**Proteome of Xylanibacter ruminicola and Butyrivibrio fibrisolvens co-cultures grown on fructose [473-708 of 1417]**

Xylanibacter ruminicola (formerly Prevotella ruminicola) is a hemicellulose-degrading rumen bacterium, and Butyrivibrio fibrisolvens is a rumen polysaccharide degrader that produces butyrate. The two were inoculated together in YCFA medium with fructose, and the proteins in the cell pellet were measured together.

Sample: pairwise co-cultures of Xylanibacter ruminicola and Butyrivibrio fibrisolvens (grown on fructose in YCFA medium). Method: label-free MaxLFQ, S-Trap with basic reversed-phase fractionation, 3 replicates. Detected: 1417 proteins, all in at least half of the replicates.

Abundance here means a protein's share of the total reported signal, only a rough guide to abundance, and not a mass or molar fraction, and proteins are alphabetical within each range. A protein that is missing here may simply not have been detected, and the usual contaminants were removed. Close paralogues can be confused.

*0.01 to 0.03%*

| gene or accession | protein name |
| --- | --- |
| SHH01657.1 | Uncharacterized protein, UPF0371 family |
| SHH02117.1 | hypothetical protein SAMN02745229_00015 |
| SHH02200.1 | hypothetical protein SAMN02745229_00017 |
| SHH02590.1 | SPFH domain / Band 7 family protein |
| SHH02883.1 | acetolactate synthase, large subunit |
| SHH02998.1 | 3-isopropylmalate dehydrogenase |
| SHH03206.1 | 6-phosphogluconolactonase |
| SHH06861.1 | multiple sugar transport system substrate-binding protein |
| SHH12410.1 | putative aldouronate transport system permease protein |
| SHH12726.1 | oligopeptide transport system ATP-binding protein |
| SHH13842.1 | cystathione beta-lyase |
| SHH41264.1 | DNA-binding response regulator, LytR/AlgR family |
| SHH41302.1 | hypothetical protein SAMN02745229_00379 |
| SHH42980.1 | Nicotinamidase-related amidase |
| SHH43026.1 | nicotinate phosphoribosyltransferase |
| SHH43070.1 | NAD+ synthase |
| SHH43156.1 | Cobalamin synthesis protein cobW C-terminal domain-containing protein |
| SHH43197.1 | TIGR03943 family protein |
| SHH44155.1 | Radical SAM superfamily enzyme, MoaA/NifB/PqqE/SkfB family |
| SHH44599.1 | hypothetical protein SAMN02745229_00463 |
| SHH45218.1 | AAA domain-containing protein |
| SHH46703.1 | Flavorubredoxin |
| SHH46753.1 | putative MFS transporter, AGZA family, xanthine/uracil permease |
| SHH47309.1 | spermidine/putrescine transport system ATP-binding protein |
| SHH47599.1 | phosphate:acyl-[acyl carrier protein] acyltransferase |
| SHH47725.1 | condensin subunit Smc |
| SHH47765.1 | fused signal recognition particle receptor |
| SHH47805.1 | threonine dehydratase |
| SHH48013.1 | signal recognition particle subunit FFH/SRP54 (srp54) |
| SHH48736.1 | ribose-phosphate pyrophosphokinase |
| SHH52618.1 | transcriptional regulator, DeoR family |
| SHH53662.1 | 3-dehydroquinate dehydratase |
| SHH53993.1 | transcriptional repressor NrdR |
| SHH54329.1 | 16S rRNA (cytosine1402-N4)-methyltransferase |
| SHH54537.1 | hypothetical protein SAMN02745229_00632 |
| SHH55478.1 | hypothetical protein SAMN02745229_00656 |
| SHH56011.1 | trk system potassium uptake protein TrkA |
| SHH58004.1 | L-serine dehydratase |
| SHH67134.1 | ferrous iron transport protein B |
| SHH67449.1 | hypothetical protein SAMN02745229_00774 |
| SHH67518.1 | endoglucanase |
| SHH68137.1 | DNA-binding transcriptional regulator, Lrp family |
| SHH68480.1 | galactokinase |
| SHH68760.1 | L-aspartate 1-decarboxylase |
| SHH68784.1 | pantoate--beta-alanine ligase |
| SHH69736.1 | hypothetical protein SAMN02745229_00851 |
| SHH70154.1 | hypothetical protein SAMN02745229_00868 |
| SHH70451.1 | L-ribulose-5-phosphate 4-epimerase |
| SHH70846.1 | ATP-dependent Clp protease ATP-binding subunit ClpX |
| SHH82445.1 | diaminopimelate decarboxylase |
| SHH82864.1 | DNA-directed RNA polymerase, subunit RPC12/RpoP, contains C4-type Zn-finger |
| SHH82894.1 | uncharacterized protein SAMN02745229_00920 |
| SHH82920.1 | anthranilate synthase component 1 |
| SHH83063.1 | aspartate carbamoyltransferase |
| SHH83816.1 | hypothetical protein SAMN02745229_00950 |
| SHH83840.1 | tryptophan synthase beta chain |
| SHH84669.1 | NAD(P)H-dependent flavin oxidoreductase YrpB, nitropropane dioxygenase family |
| SHH85041.1 | LacI family transcriptional regulator |
| SHH85202.1 | fructokinase |
| SHH87880.1 | purine-nucleoside phosphorylase |
| SHH87993.1 | cell division protease FtsH |
| SHH88132.1 | ribose 5-phosphate isomerase B |
| SHH88385.1 | ABC-2 type transport system ATP-binding protein |
| SHH89033.1 | 3-dehydroquinate synthase |
| SHH89281.1 | putative multiple sugar transport system permease protein |
| SHH90525.1 | Polysaccharide deacetylase |
| SHH94060.1 | hypothetical protein SAMN02745229_01248 |
| SHH94261.1 | TIGR00255 family protein |
| SHH94327.1 | ribosomal protein S12 methylthiotransferase |
| SHH94402.1 | carbamoyl-phosphate synthase large subunit |
| SHH94686.1 | hypothetical protein SAMN02745229_01284 |
| SHI02844.1 | NADH-FMN oxidoreductase RutF, flavin reductase (DIM6/NTAB) family |
| SHI03337.1 | N-acetylneuraminate synthase |
| SHI03499.1 | HAD-superfamily phosphatase, subfamily IIIC/FkbH-like domain-containing protein |
| SHI03517.1 | hypothetical protein SAMN02745229_01335 |
| SHI03706.1 | UDP-N-acetyl-D-galactosamine dehydrogenase |
| SHI03775.1 | carbamoyl-phosphate synthase large subunit |
| SHI03862.1 | undecaprenyl-phosphate 4-deoxy-4-formamido-L-arabinose transferase |
| SHI04327.1 | glucose-1-phosphate adenylyltransferase |
| SHI04511.1 | dCMP deaminase |
| SHI04531.1 | uracil phosphoribosyltransferase |
| SHI04606.1 | adapter protein MecA 1/2 |
| SHI05075.1 | NAD-dependent deacetylase |
| SHI11229.1 | molecular chaperone HtpG |
| SHI11301.1 | adenylosuccinate lyase |
| SHI11573.1 | dipeptidase D |
| SHI11792.1 | RNA polymerase primary sigma factor |
| SHI12888.1 | Respiratory-chain NADH dehydrogenase, subunit |
| SHI12994.1 | UDPglucose 6-dehydrogenase |
| SHI13019.1 | capsular exopolysaccharide family |
| SHI13394.1 | ABC-type multidrug transport system, ATPase and permease component |
| SHI13797.1 | Methyltransferase domain-containing protein |
| SHI13895.1 | hypothetical protein SAMN02745229_01656 |
| SHI13905.1 | arabinoxylan arabinofuranohydrolase |
| SHI13938.1 | Uncharacterized protein YxjI |
| SHI13960.1 | Protein of unknown function |
| SHI15088.1 | RNA polymerase primary sigma factor |
| SHI15155.1 | DNA ligase (NAD+) |
| SHI15226.1 | septum site-determining protein MinD |
| SHI15275.1 | hypothetical protein SAMN02745229_01689 |
| SHI15347.1 | purine-binding chemotaxis protein CheW |
| SHI15672.1 | transcriptional pleiotropic repressor |
| SHI15795.1 | glucokinase |
| SHI15803.1 | hypothetical protein SAMN02745229_01746 |
| SHI18291.1 | Acetyl esterase/lipase |
| SHI18440.1 | Enterochelin esterase |
| SHI18631.1 | GTP cyclohydrolase I |
| SHI18800.1 | fibro-slime domain-containing protein/pilin isopeptide linkage domain-containing protein |
| SHI18868.1 | GAF domain-containing protein |
| SHI19994.1 | glucuronate isomerase |
| SHI20000.1 | Uncharacterized conserved protein, contains tandem ACT domains |
| SHI20015.1 | Cytidylate kinase |
| SHI20028.1 | branched-chain amino acid transport system ATP-binding protein |
| SHI20055.1 | UDP-N-acetylmuramoyl-tripeptide--D-alanyl-D-alanine ligase |
| SHI20481.1 | excinuclease ABC subunit A |
| SHI20535.1 | carbohydrate diacid regulator |
| SHI21789.1 | GDSL-like Lipase/Acylhydrolase family protein |
| SHI21902.1 | alpha-glucosidase |
| SHI22836.1 | 3-isopropylmalate/(R)-2-methylmalate dehydratase large subunit |
| SHI22842.1 | 3-isopropylmalate/(R)-2-methylmalate dehydratase small subunit |
| SHI23145.1 | 16S rRNA (guanine966-N2)-methyltransferase |
| SHI23198.1 | ATP phosphoribosyltransferase regulatory subunit |
| SHI23204.1 | ATP phosphoribosyltransferase |
| SHI23347.1 | nicotinate-nucleotide adenylyltransferase |
| SHI24413.1 | 3-phosphoshikimate 1-carboxyvinyltransferase |
| SHI24442.1 | S-adenosylmethionine:tRNA ribosyltransferase-isomerase |
| SHI24452.1 | indolepyruvate ferredoxin oxidoreductase alpha subunit |
| SHI24461.1 | indolepyruvate ferredoxin oxidoreductase beta subunit |
| SHI24493.1 | Aspartyl aminopeptidase |
| SHI24501.1 | phenylalanyl-tRNA synthetase beta subunit |
| SHI25149.1 | hypothetical protein SAMN02745229_02405 |
| SHI25225.1 | arginyl-tRNA synthetase |
| SHI25337.1 | 2-C-methyl-D-erythritol 2,4-cyclodiphosphate synthase |
| SHI25345.1 | cysteinyl-tRNA synthetase |
| SHI25352.1 | ribonuclease-3 family protein |
| SHI25521.1 | Protein of unknown function |
| SHI25540.1 | glycine hydroxymethyltransferase |
| SHI25559.1 | 23S rRNA (uracil1939-C5)-methyltransferase |
| SHI25865.1 | histidine triad (HIT) family protein |
| SHI25876.1 | SCP-2 sterol transfer family protein |
| SHI25965.1 | hypothetical protein SAMN02745229_02497 |
| SHI25970.1 | 16S rRNA (adenine1518-N6/adenine1519-N6)-dimethyltransferase |
| SHI26040.1 | PH domain-containing protein |
| SHI26074.1 | adenosylhomocysteine nucleosidase |
| SHI26138.1 | uncharacterized protein TIGR03905 |
| SHI26160.1 | beta-galactosidase |
| SHI27067.1 | small subunit ribosomal protein S14 |
| SHI27323.1 | protein of unknown function |
| SHI27689.1 | hypothetical protein SAMN02745229_02663 |
| SHI28051.1 | peptide deformylase |
| SHI28357.1 | Ig-like domain (group 2) |
| SHI28408.1 | Glycosyltransferase involved in cell wall bisynthesis |
| SHI28472.1 | Glycerophosphoryl diester phosphodiesterase |
| SHI28500.1 | flagellar assembly factor FliW |
| SHI28531.1 | anti-sigma-28 factor, FlgM family |
| SHI29155.1 | carbohydrate diacid regulator |
| SHI31071.1 | dTDP-4-amino-4,6-dideoxygalactose transaminase |
| SHI31335.1 | Glycosyltransferase involved in cell wall bisynthesis |
| SHI31646.1 | UDP-4-amino-4,6-dideoxy-N-acetyl-beta-L-altrosamine transaminase |
| SHI31892.1 | Glycosyltransferase involved in cell wall bisynthesis |
| SHI34871.1 | Alpha galactosidase A |
| SHI38394.1 | ABC-type glycerol-3-phosphate transport system, substrate-binding protein |
| SHI38613.1 | haloacid dehalogenase-like hydrolase |
| SHI38896.1 | thymidylate synthase |
| SHI38938.1 | metallo-beta-lactamase family protein |
| SHI39633.1 | methylenetetrahydrofolate dehydrogenase (NADP+) / methenyltetrahydrofolate cyclohydrolase |
| SHI39901.1 | trk system potassium uptake protein TrkA |
| SHI40354.1 | Trp operon repressor family |
| SHI42133.1 | oligopeptide transport system substrate-binding protein |
| SHI43444.1 | endo-1,4-beta-xylanase |
| SHI43537.1 | starch phosphorylase |
| SHI43585.1 | aconitate hydratase |
| SHI45374.1 | hypothetical protein SAMN02745229_03103 |
| SHI45658.1 | TIGR01440 family protein |
| SHI45745.1 | tRNA A37 threonylcarbamoyladenosine dehydratase |
| SHI46249.1 | glutamine synthetase |
| SHI47077.1 | arabinogalactan oligomer / maltooligosaccharide transport system permease protein |
| SHI47346.1 | carbamoyl-phosphate synthase small subunit |
| SHI47381.1 | carbamoyl-phosphate synthase large subunit |
| SHI47527.1 | Heavy-metal-associated domain-containing protein |
| SHI48752.1 | Protein of unknown function |
| SHI50159.1 | tRNA (guanine-N7-)-methyltransferase |
| SHI51948.1 | Hpr(Ser) kinase/phosphatase |
| SHI52630.1 | glycerol kinase |
| SHI53950.1 | serine protease Do |
| SHI55471.1 | beta-galactosidase |
| SHI55562.1 | alpha-N-arabinofuranosidase |
| SHI56063.1 | DNA gyrase subunit B |
| SHI56194.1 | DNA polymerase-3 subunit beta |
| SHI56639.1 | chromosome partitioning protein |
| SHI56684.1 | chromosome partitioning protein, ParB family |
| SHI56946.1 | PhoH-like ATPase |
| SHI58893.1 | hypothetical protein SAMN02745229_03319 |
| SHI59518.1 | NusB antitermination factor |
| SHI60225.1 | hypothetical protein SAMN02745229_03345 |
| SHI62601.1 | C_GCAxxG_C_C family probable redox protein |
| SHI65757.1 | NADH-FMN oxidoreductase RutF, flavin reductase (DIM6/NTAB) family |
| SHI70567.1 | putative N6-adenine-specific DNA methylase |
| SHI70739.1 | cellobiose phosphorylase |
| SHI71090.1 | carboxypeptidase Taq |
| SHI72038.1 | Cys-tRNA(Pro)/Cys-tRNA(Cys) deacylase |
| SHI72965.1 | hypothetical protein SAMN02745229_03535 |
| SHI73211.1 | 2-C-methyl-D-erythritol 4-phosphate cytidylyltransferase |
| SHI76470.1 | Predicted oxidoreductase of the aldo/keto reductase family |
| SHI77806.1 | 5-methyltetrahydrofolate--homocysteine methyltransferase |
| SHI77902.1 | F-type H+-transporting ATPase subunit beta |
| SHI77965.1 | F-type H+-transporting ATPase subunit alpha |
| SHI77997.1 | F-type H+-transporting ATPase subunit b |
| SHI80502.1 | RND family efflux transporter, MFP subunit |
| SHI80663.1 | Glycosyltransferase involved in cell wall bisynthesis |
| SHI84443.1 | cytidylate kinase |
| SHI84818.1 | electron transport complex protein RnfG |
| SHI84869.1 | electron transport complex protein RnfE |
| SHI88619.1 | UDP-N-acetylglucosamine 2-epimerase (non-hydrolysing) |
| SHI89980.1 | SecD/SecF fusion protein |
| SHI90054.1 | UDP-N-acetylmuramoylalanyl-D-glutamate--2,6-diaminopimelate ligase |
| SHI90143.1 | peptide deformylase |
| SHI90179.1 | methionyl-tRNA formyltransferase |
| SHI90369.1 | serine/threonine protein kinase |
| SHI90496.1 | DNA-binding response regulator, OmpR family, contains REC and winged-helix (wHTH) domain |
| SHI92127.1 | molecular chaperone Hsp33 |
| SHI92452.1 | hypothetical protein SAMN02745229_03847 |
| SHI92549.1 | hypothetical protein SAMN02745229_03849 |
| SHI93694.1 | hypothetical protein SAMN02745229_03863 |
| SHI94361.1 | diamine N-acetyltransferase |
| SHI94887.1 | hypothetical protein SAMN02745229_03880 |
| SHI95775.1 | glutamine synthetase |
| SHI96762.1 | hypothetical protein SAMN02745229_03907 |
| SHI98309.1 | ATP-dependent Clp protease ATP-binding subunit ClpX |
| SHJ00265.1 | hypothetical protein SAMN02745229_03958 |
| SHJ01108.1 | hypothetical protein SAMN02745229_03969 |
| SHJ02465.1 | hypothetical protein SAMN02745229_03990 |
| SHJ04078.1 | hypothetical protein SAMN02745229_04015 |
| SHJ05383.1 | SCP-2 sterol transfer family protein |
| SHJ10832.1 | probable phosphoglycerate mutase |
| SHJ12158.1 | hypothetical protein SAMN02745229_04124, partial |